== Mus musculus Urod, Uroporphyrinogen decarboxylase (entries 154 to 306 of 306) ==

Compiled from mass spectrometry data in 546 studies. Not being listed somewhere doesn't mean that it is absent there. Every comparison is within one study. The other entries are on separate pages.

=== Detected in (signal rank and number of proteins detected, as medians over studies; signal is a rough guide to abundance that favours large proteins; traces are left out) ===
  B16 cells; no. 2500 of 5600 (1 study)
  prefrontal cortex; no. 2700 of 6200 (3 studies, 2600 to 2900)
  Hoxb8-FL cells; no. 1700 of 2600 (1 study)
  left ventricle; no. 2400 of 4900 (4 studies, 1600 to 2600)
  cortical astrocytes; no. 2800 of 6500 (1 study)
  granulosa cells; no. 1900 of 3200 (1 study)
  bone marrow-derived macrophages; no. 2700 of 6300 (6 studies, 2000 to 3600)
  thalamus; no. 3200 of 8800 (1 study)
  hepatocytes; no. 2500 of 5300 (4 studies, 840 to 3300)
  diaphragm; no. 2700 of 6100 (1 study)
  fibroblasts; no. 2800 of 6400 (2 studies, 2200 to 3400)
  spinal cord; no. 2100 of 3500 (3 studies, 1400 to 2100)
  pre-B cells; no. 1900 of 3100 (1 study)
  Th17 cells; no. 2000 of 3100 (1 study)
  lymph node T cells; no. 3000 of 7000 (1 study)
  gonadal white adipocytes; no. 3100 of 7600 (1 study)
  skin fibroblasts; no. 2600 of 5400 (1 study)
  J774A.1 cells; no. 2800 of 5900 (1 study)
  cerebellum; no. 2800 of 6300 (6 studies, 1500 to 3900)
  CLU177 cells; no. 2300 of 4100 (1 study)
  olfactory bulb; no. 2200 of 3600 (3 studies, 1900 to 4100)
  cardiomyocytes; no. 2700 of 5800 (2 studies, 2200 to 3300)
  oocytes; no. 2200 of 3700 (3 studies, 1400 to 2300)
  brain; no. 2800 of 6000 (27 studies, middle half 2400 to 3500)
  microglia; no. 2900 of 6300 (7 studies, 2200 to 4800)
  alveolar type 2 cells; no. 2200 of 3700 (1 study)
  paw skin; no. 3000 of 6900 (2 studies, 2800 to 3300)
  cortex; no. 2700 of 5400 (2 studies, 2600 to 2800)
  pericytes; no. 2600 of 5000 (1 study)
  GT1-7 cells; no. 2300 of 3700 (1 study)
  striatum; no. 2900 of 6100 (6 studies, 2200 to 4700)
  liver sinusoidal endothelial cells; no. 3000 of 6500 (1 study)
  Pfa1 cells; no. 2400 of 4100 (1 study)
  colon (Mus musculus with Citrobacter rodentium); no. 2600 of 4700 (1 study)
  synovial fluid cells; no. 2100 of 3100 (1 study)
  NSC-34 cells; no. 3000 of 6300 (1 study)
  gastrocnemius muscle; no. 2500 of 4300 (2 studies, 2400 to 2600)
  glomerular endothelial cells; no. 2400 of 4000 (1 study)
  hippocampus; no. 2700 of 4900 (23 studies, middle half 2400 to 2900)
  quadriceps muscle; no. 2600 of 4700 (2 studies, 2500 to 2700)
  muscle; no. 2300 of 3500 (1 study)
  alveolar macrophages; no. 2400 of 4000 (1 study)
  blood myeloid cells; no. 3000 of 6000 (1 study)
  soleus muscle; no. 2700 of 4900 (4 studies, 2400 to 3000)
  lung neutrophils; no. 2500 of 4200 (1 study)
  mast cells; no. 3200 of 6600 (1 study)
  marginal zone B cells; no. 2700 of 4900 (1 study)
  splenic marginal zone B cells; no. 2700 of 4900 (1 study)
  sublingual gland; no. 2500 of 3900 (1 study)
  spinal cord stem cell cultures; no. 2800 of 4900 (1 study)
  hepatoma cells; no. 3700 of 8600 (1 study)
  lineage-negative bone marrow cells; no. 2500 of 4000 (1 study)
  frontal cortex; no. 2900 of 5400 (2 studies, 2200 to 3600)
  NCU10K cells; no. 2400 of 3600 (1 study)
  MEF cells; no. 2900 of 5100 (1 study)
  primary neurons; no. 4000 of 9200 (1 study)
  spleen B cells; no. 3200 of 5900 (2 studies, 2600 to 3800)
  small intestine epithelium; no. 2900 of 4900 (1 study)
  mIMCD-3 cells; no. 3000 of 5100 (2 studies, 2900 to 3100)
  round spermatids; no. 3300 of 6100 (2 studies, 3100 to 3500)
  submandibular gland; no. 2600 of 3900 (1 study)
  glomeruli; no. 4200 of 9700 (1 study)
  cortical neurons; no. 3400 of 6200 (4 studies, 1900 to 5300)
  gastric epithelial cells; no. 2900 of 4400 (1 study)
  dentate gyrus; no. 3000 of 4700 (1 study)
  BMA3.1A7 cells; no. 3300 of 5500 (1 study)
  tenocytes; no. 3500 of 6200 (1 study)
  podocytes; no. 3300 of 5500 (2 studies, 2000 to 4500)
  small cell lung cancer cells; no. 3400 of 5700 (1 study)
  blastocyst; no. 3200 of 5100 (2 studies, 2300 to 4100)
  B16-F10 cells; no. 3900 of 7400 (1 study)
  cancer-associated fibroblasts; no. 3400 of 5500 (1 study)
  colon epithelial cells; no. 3500 of 5800 (4 studies, 2500 to 4500)
  forebrain; no. 4000 of 7600 (1 study)
  MutuDC cells; no. 3900 of 6400 (1 study)
  intestinal epithelial cells; no. 4300 of 7300 (1 study)
  kidney tubules; no. 4400 of 6600 (1 study)
  MIN6 cells; no. 5000 of 8300 (1 study)
  ML-1 cells; no. 4700 of 7000 (1 study)
  mammary xenograft tumor (Homo sapiens with Mus musculus); no. 5200 of 8100 (1 study)

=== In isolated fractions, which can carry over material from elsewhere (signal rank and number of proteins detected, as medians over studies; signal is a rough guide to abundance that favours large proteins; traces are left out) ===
  brain endothelial cells, extracellular vesicles; no. 7 of 4900 (1 study)
  lung, extracellular vesicles; no. 53 of 3600 (1 study)
  C2C12 cells, extracellular vesicles; no. 75 of 540 (1 study)
  liver, membranes; no. 330 of 1700 (1 study)
  liver, nuclear extract; no. 640 of 6500 (1 study)
  kidney, nuclear extract; no. 850 of 7200 (1 study)
  C2C12 cells, cytoplasm; no. 880 of 6900 (1 study)
  bone marrow, cytoplasm; no. 990 of 7300 (1 study)
  liver, cytoplasm; no. 1000 of 6600 (1 study)
  lung, nuclear extract; no. 1400 of 7400 (1 study)
  liver, post-nuclear supernatant; no. 1000 of 3800 (1 study)
  bone marrow neutrophils, neutrophil extracellular traps (Mus musculus with SFTS virus); no. 1100 of 4200 (1 study)
  embryonic stem cells, nucleus; no. 1100 of 4200 (1 study)
  MH-S cells, extracellular vesicles; no. 1200 of 4300 (1 study)
  cerebral cortex, cytosol; no. 1600 of 8200 (1 study)
  mesothelial cells, cytosol; no. 1200 of 4200 (1 study)
  hippocampus, cytosol; no. 1600 of 7800 (1 study)
  bone marrow neutrophils, neutrophil extracellular traps; no. 1300 of 4600 (1 study)
  brain microvessels, microvascular fragments; no. 2400 of 9100 (1 study)
  embryonic stem cells, chromatin; no. 2400 of 7900 (1 study)
  bone marrow, membranes; no. 2500 of 8900 (1 study)

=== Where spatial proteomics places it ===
  cytoplasm; liver

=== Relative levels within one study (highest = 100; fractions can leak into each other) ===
  liver 100, kidney 52, brain 29
  thymus 100, kidney 63, spleen 45, lung 37
  BV-2 cells 100, cultured microglia 97, microglia 47
  liver 100, kidney 56, brain 36
  bone marrow 100, spleen 92, liver 30, lung 30, down to brain 17
  fractions of neural stem cells: cytosol 100, whole 52, nucleus 8

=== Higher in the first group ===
  rapamycin vs no rapamycin, both with anti-IgM + anti-CD40 + IL-4 [primary B cells from mouse lymph nodes, activated in culture]: 1.8x (n=3)
  ethanol vs untreated, in wild-type cells [mouse kidney medullary (KM) cells]: 2.6x (n=3)
  ethanol vs untreated, in Bbs4 knockout cells [mouse kidney medullary (KM) cells]: quantified only in Bbs4 KO EtOH (n=3)
  HCC recurrence vs no recurrence [distant normal liver tissue of mice with hepatocellular carcinoma]: 1.7x (n=7)
  DMXAA (4 h) vs DMSO [serum-free conditioned medium of mouse RAW264.7 macrophage cells]: 2.9x (n=3)
  IFN-γ and LPS (24 h) vs untreated [mouse RAW264.7 macrophage cell line]: 2.5x (n=3, technical repeats)
  cold (5 °C) vs thermoneutral (30 °C), 3 weeks [subcutaneous white adipose tissue of male C57BL/6J mice]: 1.7x (n=5)
  Mov10l1 conditional knockout vs littermate control [testes of adult mice]: 2x (n=5)
  HDAC1 knockout vs wild type, under classical Th2 polarisation [in vitro polarised CD4+ T cells from spleen and lymph nodes of mice]: 1.4x (n=4)
  5% protein vs 20% protein diet, both high-carbohydrate, wild type [white adipose tissue of mice]: 1.9x (n=4)

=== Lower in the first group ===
  Myc knockout vs control [splenic follicular B cells from mice, sorted and activated in culture with anti-IgM and IL-4 for 24 h]: 1.8x (n=3)
  adenine-induced chronic kidney disease vs control diet, both vehicle-treated [tibial bone marrow of adult male C57BL/6JCrl mice]: 1.5x (n=5)
  CD3/CD28 activation for 48 h vs non-stimulated, empty vector [primary CD4+ T cells from mice transduced with an empty vector]: 1.6x (n=4)
  wild-type C. rodentium-attached cells (6 dpi) vs uninfected [EpCAM+ colonic epithelial cells sorted from distal colon of C57BL/6 mice]: 2.3x (n=3)
  CRM12 C. rodentium-attached cells (6 dpi) vs uninfected [EpCAM+ colonic epithelial cells sorted from distal colon of C57BL/6 mice]: 2.2x (n=3)
  C. rodentium-attached vs non-attached cells, CRM12 infection at 6 dpi [EpCAM+ colonic epithelial cells sorted from distal colon of C57BL/6 mice]: 1.4x (n=3)
  CYLD-deficient vs wild-type, day 4 of reprogramming [mouse embryonic fibroblasts and early iPSC colonies during reprogramming with Yamanaka factors]: 1.6x (n=3)
  8 weeks high-fat diet vs 8 weeks regular chow [epididymal visceral white adipose tissue of mice]: 3.3x (n=5)
  4 weeks high-fat diet then 4 weeks chow vs 8 weeks regular chow [epididymal visceral white adipose tissue of mice]: 1.8x (n=5)
  day 4 neutrophils vs day 0 progenitors, control cells [neutrophils differentiated from mouse Hoxb8 cells for 4 days vs mouse Hoxb8 cell-derived progenitors, before differentiation]: 2.3x (n=3)
  extracellular Kdo2-lipid A (1 ng/mL, 24 h) vs untreated [immortalized bone-marrow-derived macrophages from mice]: 2.1x (n=3)
  Pam3CSK4 priming then transfected Kdo2-lipid A vs untreated [immortalized bone-marrow-derived macrophages from mice]: 1.8x (n=3)
  wild-type Citrobacter rodentium infection vs uninfected [intestinal epithelial cells isolated from the colon of mice]: 1.6x (n=2)
  hepatocyte-specific Atg7 knockout vs control [cytoplasmic fraction of livers from 3-month-old C57BL/6 mice]: 1.5x
  poly(I:C) (10 µg/ml, 24 h) vs untrained [macrophages differentiated in culture from mouse Hoxb8 progenitors with M-CSF]: 2x (n=4)
  cycloheximide vs control [mouse NIH/3T3 fibroblasts]: 1.8x (n=4)
  postnatal day 15 vs day 10 [oocytes isolated from mouse ovaries]: 1.9x (n=6)
  4 weeks vs 1 week of age [spleen of C57BL/6J mice]: 2.8x (n=10)
  8 weeks vs 4 weeks of age [spleen of C57BL/6J mice]: 2.4x (n=10)

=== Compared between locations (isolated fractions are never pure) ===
  RFP-positive vs reporter-negative cells [FACS-sorted cells from mouse embryonic stem cell-derived gastruloids]: 1.7x higher (n=3)
  kidney vs brain [Mus musculus]: 1.8x higher (n=2)
  kidney vs brain [Mus musculus]: 1.5x higher (n=2)
  liver vs brain [Mus musculus]: 3.5x higher (n=2)
  liver vs brain [Mus musculus]: 2.7x higher (n=2)
  lung vs kidney [Mus musculus]: 1.9x lower (n=3)
  lung vs liver, ZT7 [Mus musculus nuclear extract]: 2.4x lower (n=3)
  lung vs liver, ZT10 [Mus musculus nuclear extract]: 3.6x lower (n=3)
  nucleus vs whole cell input [mouse neural stem cells]: 6.5x lower (n=4)
  nucleus vs cytosol [mouse neural stem cells]: 13x lower (n=4)
  pDC vs cDC2 [Mus musculus]: 1.6x lower (n=4)
  preCFU-E vs preMegE, both wild type [Mus musculus]: 1.8x higher (n=3)
  TIS vs parental cell lysate [Mus musculus T-cell blasts]: 3.4x lower (n=3)
  TIS vs parental cell lysate [Mus musculus T-cell blasts]: 4x lower (n=3)
  exosomes vs parental cell lysate [Mus musculus T-cell blasts]: quantified only in CD8 T cells (n=3)
  thymus vs spleen [Mus musculus]: 1.9x higher (n=3)